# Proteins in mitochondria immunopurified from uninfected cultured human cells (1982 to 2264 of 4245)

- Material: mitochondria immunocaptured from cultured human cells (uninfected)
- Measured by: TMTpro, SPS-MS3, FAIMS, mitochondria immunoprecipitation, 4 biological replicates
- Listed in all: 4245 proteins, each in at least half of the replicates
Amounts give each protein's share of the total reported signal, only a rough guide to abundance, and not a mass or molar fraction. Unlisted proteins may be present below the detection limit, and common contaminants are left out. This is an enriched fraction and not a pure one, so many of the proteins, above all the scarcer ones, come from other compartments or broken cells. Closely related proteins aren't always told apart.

rank,symbol,protein name,share (ppm),known location
1982,HCFC1,Host cell factor 1,34,
1983,SUPT4H1,Transcription elongation factor SPT4,34,nucleus
1984,BPHL,Serine hydrolase BPHL,34,mitochondrion
1985,CAVIN3,Caveolae-associated protein 3,34,cytoplasm and membrane
1986,FAM111B,Serine protease FAM111B,34,
1987,PEX6,Peroxisomal ATPase PEX6,34,cytoplasm and cytosol
1988,MBD3,Methyl-CpG binding domain protein 3,34,
1989,RPP38,Ribonuclease P protein subunit p38,33,nucleus and nucleolus
1990,SLC25A4,ADP/ATP translocase 1,33,mitochondrion and membrane
1991,CCSAP,"Centriole, cilia and spindle-associated protein",33,cytoplasm and cytoskeleton
1992,FDPS,Farnesyl pyrophosphate synthase,33,cytoplasm
1993,PHC3,Polyhomeotic-like protein 3,33,nucleus
1994,OLFM1,Noelin,33,secreted and synapse
1995,COQ8B,"Atypical kinase COQ8B, mitochondrial",33,mitochondrion and cytoplasm
1996,CRTAP,Cartilage-associated protein,33,secreted and extracellular space
1997,TBCA,Tubulin-specific chaperone A,33,cytoplasm and cytoskeleton
1998,EIF4G1,Eukaryotic translation initiation factor 4 gamma 1,33,cytoplasm and nucleus
1999,CERS2,Ceramide synthase 2,33,endoplasmic reticulum
2000,CDCA7L,Cell division cycle-associated 7-like protein,33,cytoplasm and nucleus
2001,SYNPO,Synaptopodin,33,cytoplasm and cytoskeleton
2002,GUF1,"Translation factor GUF1, mitochondrial",33,mitochondrion
2003,MED15,Mediator of RNA polymerase II transcription subunit 15,33,cytoplasm and nucleus
2004,STRAP,Serine-threonine kinase receptor-associated protein,33,cytoplasm and nucleus
2005,WDR5,WD repeat-containing protein 5,33,nucleus
2006,OSBPL6,Oxysterol-binding protein-related protein 6,33,cytoplasm and cytosol
2007,SUMO1,Small ubiquitin-related modifier 1,33,nucleus and cytoplasm
2008,UBE2V2,Ubiquitin-conjugating enzyme E2 variant 2,33,
2009,TXN2,"Thioredoxin, mitochondrial",33,mitochondrion
2010,NRAS,GTPase NRas,33,cell membrane and Golgi
2011,STX8,Syntaxin-8,33,membrane
2012,TAF8,Transcription initiation factor TFIID subunit 8,33,
2013,PDK3,"[Pyruvate dehydrogenase (acetyl-transferring)] kinase isozyme 3, mitochondrial",33,mitochondrion
2014,SVIP,Small VCP/p97-interacting protein,33,membrane and smooth endoplasmic reticulum membrane
2015,UPF2,Regulator of nonsense transcripts 2,32,cytoplasm and perinuclear region
2016,NARS2,Asparaginyl-tRNA synthetase,32,mitochondrion
2017,FXR2,RNA-binding protein FXR2,32,cytoplasm and cytoplasmic ribonucleoprotein granule
2018,JUND,Transcription factor JunD,32,nucleus
2019,SEPTIN7,Septin-7,32,cytoplasm and chromosome
2020,SASS6,Spindle assembly abnormal protein 6 homolog,32,cytoplasm and cytoskeleton
2021,BNIP3,BCL2/adenovirus E1B 19 kDa protein-interacting protein 3,32,mitochondrion
2022,TCEANC2,Transcription elongation factor A N-terminal and central domain-containing protein 2,32,nucleus
2023,KDM1A,Lysine-specific histone demethylase 1A,32,nucleus and chromosome
2024,FSTL1,Follistatin-related protein 1,32,secreted
2025,NAP1L4,Nucleosome assembly protein 1-like 4,32,nucleus and cytoplasm
2026,PPFIA1,Liprin-alpha-1,32,cytoplasm and cell cortex
2027,PTPMT1,Phosphatidylglycerophosphatase and protein-tyrosine phosphatase 1,32,mitochondrion
2028,SNRPG/SNRPGP15,Small nuclear ribonucleoprotein G,32,cytoplasm and cytosol
2029,NOTCH2,Neurogenic locus notch homolog protein 2,32,cell membrane and nucleus
2030,LSM8,U6 snRNA-associated Sm-like protein LSm8,32,nucleus
2031,ATP2B1,Plasma membrane calcium-transporting ATPase 1,32,cell membrane and basolateral cell membrane
2032,PDE3B,"cGMP-inhibited 3',5'-cyclic phosphodiesterase 3B",32,membrane
2033,LRCH4,Leucine-rich repeat and calponin homology domain-containing protein 4,32,cell membrane
2034,AIMP1,Aminoacyl tRNA synthase complex-interacting multifunctional protein 1,32,nucleus and cytoplasm
2035,TRA2A,Transformer-2 protein homolog alpha,32,nucleus
2036,VRK2,Serine/threonine-protein kinase VRK2,32,cytoplasm and endoplasmic reticulum
2037,DPM1,Dolichol-phosphate mannosyltransferase subunit 1,31,endoplasmic reticulum
2038,KIAA0753,Protein moonraker,31,cytoplasm and cytoskeleton
2039,PRR11,Proline-rich protein 11,31,cytoplasm and nucleus
2040,CDC42EP1,Cdc42 effector protein 1,31,endomembrane system and cytoplasm
2041,RBM42,RNA-binding protein 42,31,nucleus and cytoplasm
2042,RBM19,Probable RNA-binding protein 19,31,nucleus and nucleolus
2043,USP16,Ubiquitin carboxyl-terminal hydrolase 16,31,nucleus and cytoplasm
2044,FAM210A,Protein FAM210A,31,membrane and mitochondrion
2045,DHTKD1,2-oxoadipate dehydrogenase complex component E1,31,mitochondrion
2046,GOLGA1,Golgin subfamily A member 1,31,Golgi and cytoplasmic vesicle
2047,ADNP,Activity-dependent neuroprotector homeobox protein,31,nucleus and chromosome
2048,ZC3H18,Zinc finger CCCH domain-containing protein 18,31,nucleus
2049,PSMA1,Proteasome subunit alpha type-1,31,cytoplasm and nucleus
2050,PTPN2,Tyrosine-protein phosphatase non-receptor type 2,31,endoplasmic reticulum and nucleus
2051,SRP72,Signal recognition particle subunit SRP72,31,cytoplasm and endoplasmic reticulum
2052,CEP164,Centrosomal protein of 164 kDa,31,cytoplasm and cytoskeleton
2053,SRRT,Serrate RNA effector molecule homolog,31,nucleus and nucleoplasm
2054,POLR2B,DNA-directed RNA polymerase II subunit RPB2,31,nucleus
2055,NUP42,Nucleoporin NUP42,31,nucleus and nuclear pore complex
2056,DNAJB1,DnaJ homolog subfamily B member 1,31,cytoplasm and nucleus
2057,ERGIC2,Endoplasmic reticulum-Golgi intermediate compartment protein 2,31,endoplasmic reticulum and Golgi
2058,EEF1G,Elongation factor 1-gamma,31,
2059,RPSA,Small ribosomal subunit protein uS2,31,cell membrane and cytoplasm
2060,DCUN1D5,DCN1-like protein 5,30,nucleus and cytoplasm
2061,RREB1,Ras-responsive element-binding protein 1,30,nucleus
2062,BUD13,BUD13 homolog,30,nucleus
2063,LLPH,Protein LLP homolog,30,nucleus and nucleolus
2064,HDGFL2,Hepatoma-derived growth factor-related protein 2,30,nucleus and cytoplasm
2065,USP10,Ubiquitin carboxyl-terminal hydrolase 10,30,cytoplasm and nucleus
2066,NIPBL,Nipped-B-like protein,30,nucleus and chromosome
2067,ITGA3,Integrin alpha-3,30,cell membrane and cell projection
2068,AADAT,"Kynurenine/alpha-aminoadipate aminotransferase, mitochondrial",30,mitochondrion
2069,TOE1,Target of EGR1 protein 1,30,nucleus and nucleolus
2070,KLF13,Krueppel-like factor 13,30,nucleus
2071,CALM3/CALM2/CALM1,Calmodulin-3,30,cytoplasm and cytoskeleton
2072,YBEY,Endoribonuclease YbeY,30,nucleus
2073,CLPTM1,Putative lipid scramblase CLPTM1,30,membrane
2074,TENT4B,Terminal nucleotidyltransferase 4B,30,nucleus and nucleolus
2075,BCL7C,B-cell CLL/lymphoma 7 protein family member C,30,
2076,MYL12B/MYL12A,Myosin regulatory light chain 12B,30,
2077,CTDSPL2,CTD small phosphatase-like protein 2,30,
2078,NAXD,ATP-dependent (S)-NAD(P)H-hydrate dehydratase,30,mitochondrion
2079,GLA,Alpha-galactosidase A,30,lysosome
2080,NUP88,Nuclear pore complex protein Nup88,30,nucleus and nuclear pore complex
2081,GTF2H5,General transcription factor IIH subunit 5,30,nucleus and cytoplasm
2082,SEPTIN10,Septin-10,30,cytoplasm and cytoskeleton
2083,GOSR2,Golgi SNAP receptor complex member 2,30,Golgi and endoplasmic reticulum
2084,EIF4G2,Eukaryotic translation initiation factor 4 gamma 2,30,
2085,P3H2,Prolyl 3-hydroxylase 2,30,endoplasmic reticulum and sarcoplasmic reticulum
2086,TAF1/TAF1L,Transcription initiation factor TFIID subunit 1,29,nucleus
2087,COQ4,"Ubiquinone biosynthesis protein COQ4 homolog, mitochondrial",29,mitochondrion
2088,BRD7,Bromodomain-containing protein 7,29,nucleus and chromosome
2089,SF3A3,Splicing factor 3A subunit 3,29,nucleus
2090,EMC4,ER membrane protein complex subunit 4,29,endoplasmic reticulum
2091,NET1,Neuroepithelial cell-transforming gene 1 protein,29,cytoplasm and nucleus
2092,NECTIN3,Nectin-3,29,cell membrane and postsynaptic cell membrane
2093,LYSMD3,LysM and putative peptidoglycan-binding domain-containing protein 3,29,cell membrane and Golgi
2094,BIRC5,Baculoviral IAP repeat-containing protein 5,29,cytoplasm and nucleus
2095,TTC9C,Tetratricopeptide repeat protein 9C,29,
2096,KIDINS220,Kinase D-interacting substrate of 220 kDa,29,membrane and late endosome
2097,ZBTB10,Zinc finger and BTB domain-containing protein 10,29,nucleus
2098,BAG1,BAG family molecular chaperone regulator 1,29,nucleus and cytoplasm
2099,CIBAR1,CBY1-interacting BAR domain-containing protein 1,29,cytoplasm and cytoskeleton
2100,RAI1,Retinoic acid-induced protein 1,29,cytoplasm and nucleus
2101,VEZT,Vezatin,29,cell membrane and cell projection
2102,STX7,Syntaxin-7,29,early endosome membrane
2103,ARMC10,Armadillo repeat-containing protein 10,29,endoplasmic reticulum and mitochondrion
2104,MARCHF5,E3 ubiquitin-protein ligase MARCHF5,29,mitochondrion and endoplasmic reticulum
2105,ERBIN,Erbin,29,cell junction and hemidesmosome
2106,NPEPPS,Puromycin-sensitive aminopeptidase,29,cytoplasm and cytosol
2107,USP36,Ubiquitin carboxyl-terminal hydrolase 36,29,nucleus and nucleolus
2108,SERBP1,SERPINE1 mRNA-binding protein 1,28,cytoplasm and nucleus
2109,U2SURP,U2 snRNP-associated SURP motif-containing protein,28,nucleus
2110,CELF1,CUGBP Elav-like family member 1,28,nucleus and cytoplasm
2111,EIF3I,Eukaryotic translation initiation factor 3 subunit I,28,cytoplasm
2112,PTGS2,Prostaglandin G/H synthase 2,28,microsome membrane and endoplasmic reticulum
2113,CRIM1,Cysteine-rich motor neuron 1 protein,28,secreted and cell membrane
2114,MYCBP2,E3 ubiquitin-protein ligase MYCBP2,28,nucleus and cell projection
2115,CORO1B,Coronin-1B,28,cytoplasm and cytoskeleton
2116,CHMP4B,Charged multivesicular body protein 4b,28,cytoplasm and cytosol
2117,CPSF4,Cleavage and polyadenylation specificity factor subunit 4,28,nucleus
2118,PLXNB2,Plexin-B2,28,cell membrane
2119,TDRD3,Tudor domain-containing protein 3,28,cytoplasm and nucleus
2120,TUBB6,Tubulin beta-6 chain,28,cytoplasm and cytoskeleton
2121,EHMT1,Histone-lysine N-methyltransferase EHMT1,28,nucleus and chromosome
2122,CWC15,Spliceosome-associated protein CWC15 homolog,28,nucleus
2123,CMPK1,UMP-CMP kinase,28,nucleus and cytoplasm
2124,VBP1,Prefoldin subunit 3,28,cytoplasm and nucleus
2125,CD55,Complement decay-accelerating factor,28,cell membrane and secreted
2126,CNBP,CCHC-type zinc finger nucleic acid binding protein,28,nucleus and cytoplasm
2127,FAM3A,Protein FAM3A,28,secreted
2128,MACO1,Macoilin,28,nucleus and cell projection
2129,SELENOM,Selenoprotein M,28,cytoplasm and perinuclear region
2130,DNAJC8,DnaJ homolog subfamily C member 8,28,nucleus
2131,ZDHHC5,Palmitoyltransferase ZDHHC5,28,cell membrane and synapse
2132,STT3A,Dolichyl-diphosphooligosaccharide--protein glycosyltransferase subunit STT3A,28,endoplasmic reticulum
2133,CFL2,Cofilin-2,28,nucleus and cytoplasm
2134,DOT1L,"Histone-lysine N-methyltransferase, H3 lysine-79 specific",28,nucleus
2135,ITGA1,Integrin alpha-1,28,membrane
2136,DEK,Protein DEK,28,nucleus
2137,SPATS2,Spermatogenesis-associated serine-rich protein 2,28,cytoplasm
2138,NOC3L,Nucleolar complex protein 3 homolog,28,nucleus and nucleolus
2139,PSMA2,Proteasome subunit alpha type-2,28,cytoplasm and nucleus
2140,MYBBP1A,Myb-binding protein 1A,28,cytoplasm and nucleus
2141,LTBR,Tumor necrosis factor receptor superfamily member 3,28,membrane
2142,PA2G4,Proliferation-associated protein 2G4,28,cytoplasm and nucleus
2143,GLG1,Golgi apparatus protein 1,27,Golgi and cytoplasm
2144,KANK2,KN motif and ankyrin repeat domain-containing protein 2,27,cytoplasm and mitochondrion
2145,THOC1,THO complex subunit 1,27,nucleus and nucleoplasm
2146,SNRPA1,U2 small nuclear ribonucleoprotein A',27,nucleus
2147,TATDN3,Deoxyribonuclease TATDN3,27,nucleus
2148,CSTF2T,Cleavage stimulation factor subunit 2 tau variant,27,nucleus
2149,C22orf39,Synaptic plasticity regulator PANTS,27,synapse and synaptic cleft
2150,XPO7,Exportin 7,27,
2151,ALG1,Chitobiosyldiphosphodolichol beta-mannosyltransferase,27,endoplasmic reticulum
2152,TMEM43,Transmembrane protein 43,27,endoplasmic reticulum and nucleus
2153,SSNA1,Microtubule nucleation factor SSNA1,27,nucleus and cytoplasm
2154,TRIM32,E3 ubiquitin-protein ligase TRIM32,27,cytoplasm and mitochondrion
2155,ZNF532,Zinc finger protein 532,27,nucleus
2156,SAP130,Histone deacetylase complex subunit SAP130,27,nucleus
2157,AGRN,Agrin,27,secreted and extracellular space
2158,CDCA5,Sororin,27,nucleus and chromosome
2159,NCEH1,Neutral cholesterol ester hydrolase 1,27,cell membrane and microsome
2160,HDAC2,Histone deacetylase 2,27,nucleus and cytoplasm
2161,AGO2,Protein argonaute-2,27,cytoplasm and p-body
2162,EPPK1,Epiplakin,27,cytoplasm and cytoskeleton
2163,LRP8,Low-density lipoprotein receptor-related protein 8,27,cell membrane and secreted
2164,GOLM2,Protein GOLM2,27,membrane
2165,CLCC1,Chloride channel CLIC-like protein 1,27,endoplasmic reticulum
2166,ANTXR1,Anthrax toxin receptor 1,27,cell membrane and cell projection
2167,ZDHHC20,Palmitoyltransferase ZDHHC20,27,Golgi and cell membrane
2168,OSBPL8,Oxysterol-binding protein-related protein 8,27,endoplasmic reticulum and nucleus
2169,PCYOX1,Prenylcysteine oxidase 1,26,lysosome
2170,C1R,Complement C1r subcomponent,26,secreted and cell surface
2171,NUP58,Nucleoporin p58/p45,26,nucleus and nuclear pore complex
2172,NKTR,NK-tumor recognition protein,26,cell membrane
2173,SPATA20,Spermatogenesis-associated protein 20,26,secreted
2174,MED19,Mediator of RNA polymerase II transcription subunit 19,26,nucleus
2175,SRCAP,Helicase SRCAP,26,nucleus
2176,SLC16A6,Monocarboxylate transporter 7,26,basolateral cell membrane
2177,USP24,Ubiquitin carboxyl-terminal hydrolase 24,26,
2178,HOMER3,Homer protein homolog 3,26,cytoplasm and postsynaptic density
2179,L1RE1,LINE-1 retrotransposable element ORF1 protein,26,nucleus and nucleolus
2180,MLEC,Malectin,26,endoplasmic reticulum
2181,RPAP3,RNA polymerase II-associated protein 3,26,
2182,TRIM3,Tripartite motif-containing protein 3,26,cytoplasm and early endosome
2183,HIP1,Huntingtin-interacting protein 1,26,cytoplasm and nucleus
2184,ARL6IP4,ADP-ribosylation factor-like protein 6-interacting protein 4,26,nucleus and nucleolus
2185,DAB2IP,Disabled homolog 2-interacting protein,26,cytoplasm and cell membrane
2186,SPECC1L,Cytospin-A,26,cytoplasm and cytoskeleton
2187,RBM3,RNA-binding protein 3,26,nucleus and cytoplasm
2188,PSMC5,26S proteasome regulatory subunit 8,26,cytoplasm and nucleus
2189,DNM1L,Dynamin-1-like protein,26,cytoplasm and cytosol
2190,SLC25A46,Mitochondrial outer membrane protein SLC25A46,26,mitochondrion
2191,PTGFRN,Prostaglandin F2 receptor negative regulator,26,endoplasmic reticulum and Golgi
2192,ATP6V1D,V-type proton ATPase subunit D,26,membrane and cytoplasmic vesicle
2193,PCYT1A,Choline-phosphate cytidylyltransferase A,26,cytoplasm and cytosol
2194,KANSL1,KAT8 regulatory NSL complex subunit 1,26,nucleus and chromosome
2195,SFT2D3,Vesicle transport protein SFT2C,26,membrane
2196,KLF10,Krueppel-like factor 10,26,nucleus
2197,ICAM1,Intercellular adhesion molecule 1,25,membrane
2198,THBS1,Thrombospondin-1,25,secreted and cell surface
2199,SH3BP5,SH3 domain-binding protein 5,25,cytoplasmic vesicle membrane and mitochondrion
2200,CCDC85B,Coiled-coil domain-containing protein 85B,25,nucleus and cytoplasm
2201,PSPC1,Paraspeckle component 1,25,nucleus and nucleolus
2202,NFKBIL1,NF-kappa-B inhibitor-like protein 1,25,nucleus
2203,EMC1,ER membrane protein complex subunit 1,25,endoplasmic reticulum
2204,SLC39A10,Zinc transporter ZIP10,25,cell membrane and apical cell membrane
2205,EHBP1L1,EH domain-binding protein 1-like protein 1,25,endosome
2206,UBE2I,SUMO-conjugating enzyme UBC9,25,nucleus and cytoplasm
2207,NOP10,H/ACA ribonucleoprotein complex subunit 3,25,nucleus and nucleolus
2208,P4HTM,Transmembrane prolyl 4-hydroxylase,25,endoplasmic reticulum
2209,CCPG1,Cell cycle progression protein 1,25,cytoplasmic granule membrane
2210,ANLN,Anillin,25,nucleus and cytoplasm
2211,MAN2B1,Lysosomal alpha-mannosidase,25,lysosome
2212,CCP110,Centriolar coiled-coil protein of 110 kDa,25,cytoplasm and cytoskeleton
2213,ST13/ST13P5/ST13P4,Hsc70-interacting protein,25,cytoplasm
2214,ERMP1,Endoplasmic reticulum metallopeptidase 1,25,endoplasmic reticulum
2215,TEX264,Testis-expressed protein 264,25,endoplasmic reticulum and cytoplasmic vesicle
2216,PRPF8,Pre-mRNA-processing-splicing factor 8,25,nucleus
2217,DNER,Delta and Notch-like epidermal growth factor-related receptor,25,cell membrane
2218,SLC25A20,Mitochondrial carnitine/acylcarnitine carrier protein,25,mitochondrion
2219,ACAD10,Acyl-CoA dehydrogenase family member 10,25,
2220,AKAP8,A-kinase anchor protein 8,25,nucleus and nucleolus
2221,S100A6,Protein S100-A6,25,nucleus and cytoplasm
2222,OSBP,Oxysterol-binding protein 1,25,cytoplasm and cytosol
2223,NUMB,Protein numb homolog,25,cell membrane and endosome membrane
2224,POGLUT3,Protein O-glucosyltransferase 3,25,endoplasmic reticulum
2225,NT5DC2,5'-nucleotidase domain-containing protein 2,25,cytoplasm
2226,RAB20,Ras-related protein Rab-20,25,Golgi and cytoplasmic vesicle
2227,SPATS2L,SPATS2-like protein,25,cytoplasm and nucleus
2228,ITFG1,T-cell immunomodulatory protein,25,secreted and membrane
2229,ADAM9,Disintegrin and metalloproteinase domain-containing protein 9,25,cell membrane and secreted
2230,SMC4,Structural maintenance of chromosomes protein 4,25,nucleus and cytoplasm
2231,SCNM1,Sodium channel modifier 1,25,nucleus and nucleoplasm
2232,SNCA/SNCB,Alpha-synuclein,24,cytoplasm and membrane
2233,PVR,Poliovirus receptor,24,cell membrane and secreted
2234,USE1,Vesicle transport protein USE1,24,endoplasmic reticulum
2235,RHOA,Transforming protein RhoA,24,cell membrane and cytoplasm
2236,MED4,Mediator of RNA polymerase II transcription subunit 4,24,nucleus
2237,MCRS1,Microspherule protein 1,24,nucleus and nucleolus
2238,ANTKMT,Adenine nucleotide translocase lysine N-methyltransferase,24,mitochondrion
2239,GSN,Gelsolin,24,cytoplasm and cytoskeleton
2240,CEP95,Centrosomal protein of 95 kDa,24,cytoplasm and cytoskeleton
2241,EPHB4,Ephrin type-B receptor 4,24,cell membrane
2242,UFD1,Ubiquitin recognition factor in ER-associated degradation protein 1,24,nucleus and cytoplasm
2243,HACD2,Very-long-chain (3R)-3-hydroxyacyl-CoA dehydratase 2,24,endoplasmic reticulum
2244,POM121C,Nuclear envelope pore membrane protein POM 121C,24,nucleus and nuclear pore complex
2245,CENPE,Centromere-associated protein E,24,chromosome and centromere
2246,ACAD8,"Isobutyryl-CoA dehydrogenase, mitochondrial",24,mitochondrion
2247,NKX2-5,Homeobox protein Nkx-2.5,24,nucleus
2248,DGUOK,"Deoxyguanosine kinase, mitochondrial",24,mitochondrion
2249,METTL9,Protein-L-histidine N-pros-methyltransferase,24,endoplasmic reticulum and mitochondrion
2250,ZNF146,Zinc finger protein OZF,24,nucleus
2251,MRM2,"rRNA methyltransferase 2, mitochondrial",24,mitochondrion
2252,LIG3,DNA ligase 3,24,mitochondrion and nucleus
2253,PHF20L1,PHD finger protein 20-like protein 1,24,nucleus
2254,PIN4,Peptidyl-prolyl cis-trans isomerase NIMA-interacting 4,24,nucleus and nucleolus
2255,TCHP,Trichoplein keratin filament-binding protein,24,cytoplasm and cytoskeleton
2256,STT3B,Dolichyl-diphosphooligosaccharide--protein glycosyltransferase subunit STT3B,24,endoplasmic reticulum
2257,GGT1/GGT3P/GGT2P,Glutathione hydrolase 1 proenzyme,24,cell membrane
2258,ZFP64,Zinc finger protein 64,24,nucleus
2259,FSCN1,Fascin,24,cytoplasm and cytosol
2260,BAIAP2,BAR/IMD domain-containing adapter protein 2,24,cytoplasm and membrane
2261,PREPL,Prolyl endopeptidase-like,24,cytoplasm and cytosol
2262,CHAF1A,Chromatin assembly factor 1 subunit A,24,nucleus
2263,GORASP2,Golgi reassembly-stacking protein 2,24,Golgi and endoplasmic reticulum
2264,UCP2,Dicarboxylate carrier SLC25A8,24,mitochondrion